== LOC_Os10g10500 (V-type proton ATPase subunit a), Oryza sativa ==

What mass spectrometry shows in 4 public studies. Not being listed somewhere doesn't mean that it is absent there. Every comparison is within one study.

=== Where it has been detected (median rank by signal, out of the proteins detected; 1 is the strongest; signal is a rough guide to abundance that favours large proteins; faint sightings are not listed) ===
  leaf (Oryza sativa with Magnaporthe oryzae) [rank 620 of 2300 (1 study)]
  leaf [rank 1700 of 7500 (3 studies, 600 to 3500)]
  anther [rank 1300 of 2000 (1 study)]